VPS35 endosomal protein-sorting factor-like (Vps35l) in Rattus norvegicus [Q5XI83]

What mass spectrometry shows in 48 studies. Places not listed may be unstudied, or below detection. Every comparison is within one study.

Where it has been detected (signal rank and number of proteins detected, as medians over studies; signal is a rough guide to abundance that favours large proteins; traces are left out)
* NR8383 cells  #660 of 3700 (2 studies, 510 to 810)
* neurointermediate lobe of pituitary  #940 of 7000 (1 study)
* kidney tubules  #1200 of 5900 (1 study)
* PC12 cells  #920 of 2900 (2 studies, 770 to 1100)
* lateral septum  #1200 of 3800 (1 study)
* glomerulus  #1600 of 6200 (1 study)
* frontal cortex  #1700 of 6700 (1 study)
* NR8383 macrophages  #770 of 1300 (1 study)
* hippocampus  #2300 of 6800 (4 studies, 1900 to 2700)
* INS-1E cells  #2800 of 10000 (1 study)
* nucleus accumbens  #2200 of 5900 (2 studies, 2100 to 2300)
* cultured neuronal cells  #2300 of 6300 (1 study)
* cardiac fibroblasts  #1500 of 2800 (1 study)
* primitive heart tube  #2500 of 7100 (1 study)
* left atrium  #2200 of 5600 (1 study)
* liver  #1800 of 3600 (6 studies, 1400 to 2700)
* spinal cord  #2400 of 6200 (3 studies, 660 to 3000)
* cardiomyocyte-neuron co-culture  #1500 of 2500 (1 study)
* cardiomyocytes  #2000 of 4200 (2 studies, 1700 to 2400)
* INS-1 832/13 cells  #1800 of 3200 (1 study)
* right atrium  #2400 of 5700 (1 study)
* heart primordium  #2700 of 7200 (1 study)
* R28 cells  #2200 of 4200 (1 study)
* prostate  #2200 of 3900 (1 study)
* right ventricle  #2600 of 5300 (1 study)
* kidney  #3200 of 7600 (2 studies)
* RCS cells  #2200 of 3400 (1 study)
* heart  #3100 of 6400 (3 studies, 2400 to 3900)
* left ventricle  #2800 of 5400 (1 study)
* cortical neurons  #2700 of 4700 (1 study)
* medial amygdala  #2700 of 4500 (1 study)
* submandibular gland  #2800 of 4700 (1 study)
* bone marrow mesenchymal stromal cells  #3500 of 7300 (1 study)
* brain  #2600 of 3900 (3 studies, 2200 to 3400)
* trigeminal ganglion  #3200 of 4800 (1 study)
* cerebellum molecular layer  #3500 of 5100 (1 study)

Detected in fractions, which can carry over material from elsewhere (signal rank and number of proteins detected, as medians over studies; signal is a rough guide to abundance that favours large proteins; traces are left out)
* INS-1E cells, membranes  #1500 of 9300 (1 study)
* frontal cortex, synaptosomes  #1900 of 6700 (1 study)

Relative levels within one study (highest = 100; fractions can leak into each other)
* fractions of INS-1E cells: membranes 100, whole 46, nucleus 18, cytoplasm 17

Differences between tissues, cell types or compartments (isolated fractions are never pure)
* Rattus norvegicus brain | synaptic vesicle fraction vs synaptosome fraction | 3.7-fold higher (n=3)
* femoral bone tissue of rats | defect callus with scaffold vs contralateral bone, non-diabetic rats, 21 days | 2-fold higher (n=4)
* femoral bone tissue of rats | defect callus with scaffold vs contralateral bone, diabetic rats, 21 days | 1.9-fold higher (n=4)
* Rattus norvegicus INS-1E cells | cytoplasm vs total lysate | 3.4-fold lower (n=3)
* Rattus norvegicus INS-1E cells | membrane fraction vs total lysate | 1.8-fold higher (n=3)
* Rattus norvegicus INS-1E cells | nucleus vs total lysate | 2.6-fold lower (n=3)
* heart tissue of rats | left atrium vs left ventricle | 1.6-fold higher (n=3)

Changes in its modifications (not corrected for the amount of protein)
* S172 phosphorylation (Q5XI83): differentiated rat L6 myotubes | DNP vs untreated | 2.7-fold lower (n=4)